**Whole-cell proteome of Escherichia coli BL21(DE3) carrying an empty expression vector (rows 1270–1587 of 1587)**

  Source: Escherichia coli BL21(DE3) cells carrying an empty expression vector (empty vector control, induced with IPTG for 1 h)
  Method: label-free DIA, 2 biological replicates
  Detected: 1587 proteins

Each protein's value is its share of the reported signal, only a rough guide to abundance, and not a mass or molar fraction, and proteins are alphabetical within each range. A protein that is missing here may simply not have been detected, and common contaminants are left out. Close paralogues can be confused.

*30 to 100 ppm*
amiC (N-acetylmuramoyl-L-alanine amidase AmiC); ampE (Protein AmpE); argR (Arginine repressor); bcsB (Cyclic di-GMP-binding protein); cysN (Sulfate adenylyltransferase subunit 1); dacB (D-alanyl-D-alanine carboxypeptidase DacB); dtd (D-aminoacyl-tRNA deacylase); fdoH (Formate dehydrogenase-O iron-sulfur subunit); folA (Dihydrofolate reductase); fruK (1-phosphofructokinase); ftsK (DNA translocase FtsK); garD (Galactarate dehydratase (L-threo-forming)); glnD (Bifunctional uridylyltransferase/uridylyl-removing enzyme); glpT (Glycerol-3-phosphate transporter); guaD (Guanine deaminase); hemD (Uroporphyrinogen-III synthase); hfq (RNA-binding protein Hfq); htpX (Protease HtpX); ilvN (Acetolactate synthase isozyme 1 small subunit); inaA (Protein InaA); iscR (HTH-type transcriptional regulator IscR); kch (Voltage-gated potassium channel Kch); metAS (Homoserine O-succinyltransferase); nudK (GDP-mannose pyrophosphatase); pqiB (Intermembrane transport protein PqiB).
ptrA (Protease 3); ptrB (Protease 2); rffG/rfbB (dTDP-glucose 4,6-dehydratase 2); rluD (Ribosomal large subunit pseudouridine synthase D); rnt (Ribonuclease T); rseP (Regulator of sigma-E protease RseP); srlD (Sorbitol-6-phosphate 2-dehydrogenase); thiM (Hydroxyethylthiazole kinase); trmL (tRNA (cytidine(34)-2'-O)-methyltransferase); tsaD (tRNA N6-adenosine threonylcarbamoyltransferase); ubiX (Flavin prenyltransferase UbiX); waaA (3-deoxy-D-manno-octulosonic acid transferase); yafC (Uncharacterized HTH-type transcriptional regulator YafC); yceM (Putative oxidoreductase YceM); yeiE (Uncharacterized HTH-type transcriptional regulator YeiE); yfbR (5'-deoxynucleotidase YfbR); yggN (Uncharacterized protein YggN); ygiQ (UPF0313 protein YgiQ); yjeI (Uncharacterized protein YjeI); yoaC (Uncharacterized protein YoaC); yqcA (Flavodoxin YqcA).

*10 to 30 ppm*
aas (Bifunctional protein Aas); abgB (p-aminobenzoyl-glutamate hydrolase subunit B); acrR (HTH-type transcriptional regulator AcrR); actP (Cation/acetate symporter ActP); ahr (Aldehyde reductase Ahr); allR (HTH-type transcriptional repressor AllR); aroE (Shikimate dehydrogenase (NADP(+))); aroF (Phospho-2-dehydro-3-deoxyheptonate aldolase, Tyr-sensitive); astB (N-succinylarginine dihydrolase); astE (Succinylglutamate desuccinylase); baeR (Transcriptional regulatory protein BaeR); baeS (Signal transduction histidine-protein kinase BaeS); barA (Signal transduction histidine-protein kinase BarA); bepA (Beta-barrel assembly-enhancing protease); betA (Oxygen-dependent choline dehydrogenase); birA (Bifunctional ligase/repressor BirA); btsR (Transcriptional regulatory protein BtsR); cdsA (Phosphatidate cytidylyltransferase); cfa (Cyclopropane-fatty-acyl-phospholipid synthase); chaB (Putative cation transport regulator ChaB); chbB (PTS system N,N'-diacetylchitobiose-specific EIIB component).
clsA (Cardiolipin synthase A); cmoB (tRNA U34 carboxymethyltransferase); cutC (PF03932 family protein CutC); cyaA (Adenylate cyclase); dbpA (ATP-dependent RNA helicase DbpA); dgcM (Diguanylate cyclase DgcM); dinI (DNA damage-inducible protein I); dkgB (Methylglyoxal reductase DkgB); dmsD (Tat proofreading chaperone DmsD); dnaT (Replication restart protein DnaT); dppB (Dipeptide transport system permease protein DppB); dsbG (Thiol:disulfide interchange protein DsbG); dusA (tRNA-dihydrouridine(20/20a) synthase); edd (Phosphogluconate dehydratase); eutM (Bacterial microcompartment shell protein EutM); exuR (Exu regulon transcriptional regulator); fabY (Probable acyltransferase FabY); flgM (Negative regulator of flagellin synthesis); ftsP (Cell division protein FtsP); ftsX (Cell division protein FtsX); fucR (L-fucose operon activator).
fxsA (UPF0716 protein FxsA); galP (Galactose-proton symporter); gcvA (Glycine cleavage system transcriptional activator); gcvR (Glycine cleavage system transcriptional repressor); glgX (Glycogen debranching enzyme); glnG (DNA-binding transcriptional regulator NtrC); gltJ (Glutamate/aspartate import permease protein GltJ); gnsA (Protein GnsA); gntR (HTH-type transcriptional regulator GntR); gpt (Xanthine-guanine phosphoribosyltransferase); gutQ (Arabinose 5-phosphate isomerase GutQ); helD (DNA helicase IV); hemW (Heme chaperone HemW); hisP (Histidine/lysine/arginine/ornithine transport ATP-binding protein HisP); hmp (Flavohemoprotein); holB (DNA polymerase III subunit delta'); hybE (Hydrogenase-2 operon protein HybE); hypB (Hydrogenase maturation factor HypB); iscX (Protein IscX); ispD (2-C-methyl-D-erythritol 4-phosphate cytidylyltransferase); ispF (2-C-methyl-D-erythritol 2,4-cyclodiphosphate synthase).
jayE (Putative protein JayE); kdsC (3-deoxy-D-manno-octulosonate 8-phosphate phosphatase KdsC); ldcA (Murein tetrapeptide carboxypeptidase); leuB (3-isopropylmalate dehydrogenase); leuD (3-isopropylmalate dehydratase small subunit); lnt (Apolipoprotein N-acyltransferase); lptC (Lipopolysaccharide export system protein LptC); lpxT (Lipid A 1-diphosphate synthase); lrhA (Probable HTH-type transcriptional regulator LrhA); maa (Maltose O-acetyltransferase); malT (HTH-type transcriptional regulator MalT); mazF (Endoribonuclease toxin MazF); menD (2-succinyl-5-enolpyruvyl-6-hydroxy-3-cyclohexene-1-carboxylate synthase); menI (1,4-dihydroxy-2-naphthoyl-CoA hydrolase); metB (Cystathionine gamma-synthase); metF (5,10-methylenetetrahydrofolate reductase); metJ (Met repressor); metN (Methionine import ATP-binding protein MetN); minC (Septum site-determining protein MinC); mlaB (Intermembrane phospholipid transport system binding protein MlaB); mlaE (Intermembrane phospholipid transport system permease protein MlaE).
mlc (DNA-binding transcriptional repressor Mlc); mltA (Membrane-bound lytic murein transglycosylase A); moaC (Cyclic pyranopterin monophosphate synthase); mobA (Molybdenum cofactor guanylyltransferase); mqo (Malate:quinone oxidoreductase); mraY (Phospho-N-acetylmuramoyl-pentapeptide-transferase); mrdA (Peptidoglycan D,D-transpeptidase MrdA); mrr (Type IV methyl-directed restriction enzyme EcoKMrr); mscM (Miniconductance mechanosensitive channel MscM); nadK (NAD kinase); nanK (N-acetylmannosamine kinase); narY (Respiratory nitrate reductase 2 beta chain); narZ (Respiratory nitrate reductase 2 alpha chain); nhaB (Na(+)/H(+) antiporter NhaB); nsrR (HTH-type transcriptional repressor NsrR); oppC (Oligopeptide transport system permease protein OppC); otsB (Trehalose-6-phosphate phosphatase); pdhR (Pyruvate dehydrogenase complex repressor); pdxA (4-hydroxythreonine-4-phosphate dehydrogenase); plsC (1-acyl-sn-glycerol-3-phosphate acyltransferase); pmrD (Signal transduction protein PmrD).
pncB (Nicotinate phosphoribosyltransferase); pncC (Nicotinamide-nucleotide amidohydrolase PncC); preA (NAD-dependent dihydropyrimidine dehydrogenase subunit PreA); proX (Glycine betaine/proline betaine-binding periplasmic protein); prpE (Propionate--CoA ligase); pstB (Phosphate import ATP-binding protein PstB); pstS (Phosphate-binding protein PstS); purD (Phosphoribosylamine--glycine ligase); pxpC (5-oxoprolinase subunit C); pyrD (Dihydroorotate dehydrogenase (quinone)); qmcA (Protein QmcA); qorB (Quinone oxidoreductase 2); queE (7-carboxy-7-deazaguanine synthase); rarA (Replication-associated recombination protein A); ratB (UPF0125 protein RatB); ravA (Regulatory ATPase RavA); rdgB (dITP/XTP pyrophosphatase); rdsA (Ribosomal RNA dihydrouridine synthase); recG (ATP-dependent DNA helicase RecG); recJ (Single-stranded-DNA-specific exonuclease RecJ); recR (Recombination protein RecR).
rhaA (L-rhamnose isomerase); rhmD (L-rhamnonate dehydratase); ribA (GTP cyclohydrolase-2); rlmG (Ribosomal RNA large subunit methyltransferase G); rlpA (Endolytic peptidoglycan transglycosylase RlpA); rluC (Ribosomal large subunit pseudouridine synthase C); rluF (Dual-specificity RNA pseudouridine synthase RluF); rmf (Ribosome modulation factor); rmuC (DNA recombination protein RmuC); rna (Ribonuclease I); rnd (Ribonuclease D); rnpA (Ribonuclease P protein component); rsgA (Small ribosomal subunit biogenesis GTPase RsgA); rsmJ (Ribosomal RNA small subunit methyltransferase J); sbcC (Nuclease SbcCD subunit C); sdhE (FAD assembly factor SdhE); speC (Constitutive ornithine decarboxylase); srlE (PTS system glucitol/sorbitol-specific EIIB component); ssnA (Putative aminohydrolase SsnA); tatB (Sec-independent protein translocase protein TatB); thrB (Homoserine kinase).
tolA (Tol-Pal system protein TolA); trhP (tRNA hydroxylation protein P); trmH (tRNA (guanosine(18)-2'-O)-methyltransferase); tsaB (tRNA threonylcarbamoyladenosine biosynthesis protein TsaB); ttcA (tRNA-cytidine(32) 2-sulfurtransferase); tusE (Sulfurtransferase TusE); xerC (Tyrosine recombinase XerC); xylA (Xylose isomerase); yacL (UPF0231 protein YacL); yafV (Omega-amidase YafV); yahJ (Uncharacterized protein YahJ); yaiI (UPF0178 protein YaiI); yaiL (Uncharacterized protein YaiL); yajD (Putative HNH nuclease YajD); ybeY (Endoribonuclease YbeY); ybjD (Uncharacterized protein YbjD); ycgB (Uncharacterized protein YcgB); yciA (Acyl-CoA thioester hydrolase YciA); ycjY (Uncharacterized protein YcjY); ydhJ (Uncharacterized protein YdhJ); yeiQ (Uncharacterized oxidoreductase YeiQ).
yeiR (Zinc chaperone YeiR); yfcG (Disulfide-bond oxidoreductase YfcG); ygbI (Uncharacterized HTH-type transcriptional regulator YgbI); yggS (Pyridoxal phosphate homeostasis protein); ygiB (UPF0441 protein YgiB); yhdW (Putative amino-acid ABC transporter-binding protein YhdW); yhfK (Uncharacterized protein YhfK); yiaJ (DNA-binding transcriptional repressor YiaJ); yidQ (Uncharacterized protein YidQ); yjbQ (UPF0047 protein YjbQ); yjcE (Uncharacterized Na(+)/H(+) exchanger YjcE); yjdN (Protein YjdN); ykgF (Uncharacterized electron transport protein YkgF); ynfB (UPF0482 protein YnfB); yoaE (UPF0053 inner membrane protein YoaE); ypdF (Aminopeptidase YpdF); ypfJ (Uncharacterized protein YpfJ); yqgF (Putative pre-16S rRNA nuclease); yqjG (Glutathionyl-hydroquinone reductase YqjG); yqjI (Transcriptional regulator YqjI); yrfG (GMP/IMP nucleotidase YrfG).
ytfB (Cell division protein YtfB); ytfR (Galactofuranose transporter ATP-binding protein YtfR); ytjB (Probable inner membrane protein Smp); zur (Zinc uptake regulation protein).

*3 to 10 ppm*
aroL (Shikimate kinase 2); asnC (Regulatory protein AsnC); bioH (Pimeloyl-[acyl-carrier protein] methyl ester esterase); bluR (HTH-type transcriptional repressor BluR); cadA (Inducible lysine decarboxylase); cobT (Nicotinate-nucleotide--dimethylbenzimidazole phosphoribosyltransferase); cpxP (Periplasmic protein CpxP); cvrA (K(+)/H(+) antiporter NhaP2); cydD (Glutathione/L-cysteine transport system ATP-binding/permease protein CydD); dnaG (DNA primase); dtpA (Dipeptide and tripeptide permease A); eptB (Kdo(2)-lipid A phosphoethanolamine 7''-transferase); flgE (Flagellar hook protein FlgE); fsr (Fosmidomycin resistance protein); ggaR (HTH-type transcriptional regulator GgaR); glpB (Anaerobic glycerol-3-phosphate dehydrogenase subunit B); glpC (Anaerobic glycerol-3-phosphate dehydrogenase subunit C); glpF (Glycerol uptake facilitator protein); hiuH (5-hydroxyisourate hydrolase); holA (DNA polymerase III subunit delta); ibaG (Acid stress protein IbaG); lasT (Uncharacterized tRNA/rRNA methyltransferase LasT); lpxK (Tetraacyldisaccharide 4'-kinase).
mdtK (Multidrug resistance protein MdtK); menF (Isochorismate synthase MenF); mepK (Peptidoglycan L,D-endopeptidase MepK); mhpR (DNA-binding transcriptional activator MhpR); mngR (Mannosyl-D-glycerate transport/metabolism system repressor MngR); mscK (Mechanosensitive channel MscK); pcm (Protein-L-isoaspartate O-methyltransferase); pdxY (Pyridoxal kinase PdxY); phoQ (Sensor protein PhoQ); priC (Replication restart protein PriC); proP (Proline/betaine transporter); pspC (Phage shock protein C); qseC (Sensor protein QseC); ratA (Ribosome association toxin RatA); recF (DNA replication and repair protein RecF); rlmA (23S rRNA (guanine(745)-N(1))-methyltransferase); sad (Succinate semialdehyde dehydrogenase [NAD(P)+] Sad); sapF (Putrescine export system ATP-binding protein SapF); sdaB (L-serine dehydratase 2); slmA (Nucleoid occlusion factor SlmA); speG (Spermidine N(1)-acetyltransferase); srkA (Stress response kinase A); tamB (Translocation and assembly module subunit TamB).
thpR (RNA 2',3'-cyclic phosphodiesterase); wecA (Undecaprenyl-phosphate alpha-N-acetylglucosaminyl 1-phosphate transferase); ybfE (Uncharacterized protein YbfE); ybhK (Putative gluconeogenesis factor); ycbJ (Uncharacterized protein YcbJ); yccF (Inner membrane protein YccF); ycjF (UPF0283 membrane protein YcjF); ycjX (Ras-like GTPase YcjX); ydcF (Protein YdcF); ydhQ (Protein YdhQ); yeaO (Uncharacterized protein YeaO); yegV (Uncharacterized sugar kinase YegV); yejF (Uncharacterized ABC transporter ATP-binding protein YejF); yjbB (Putative inorganic phosphate export protein YjbB); yncE (Uncharacterized protein YncE); yqjH (NADPH-dependent ferric-chelate reductase).

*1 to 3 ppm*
cdh (CDP-diacylglycerol pyrophosphatase); cysC (Adenylyl-sulfate kinase); ftsI (Peptidoglycan D,D-transpeptidase FtsI); grcA (Autonomous glycyl radical cofactor); gsiA (Glutathione import ATP-binding protein GsiA); hscB (Co-chaperone protein HscB); purF (Amidophosphoribosyltransferase); rsmF (Ribosomal RNA small subunit methyltransferase F); yacG (DNA gyrase inhibitor YacG); yggU (UPF0235 protein YggU); yhhW (Quercetin 2,3-dioxygenase); zntR (HTH-type transcriptional regulator ZntR).

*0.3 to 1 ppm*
bisC (Biotin sulfoxide reductase); fadL (Long-chain fatty acid transport protein); hslR (Heat shock protein 15); ybdF (Uncharacterized protein YbdF); yebO (Uncharacterized protein YebO).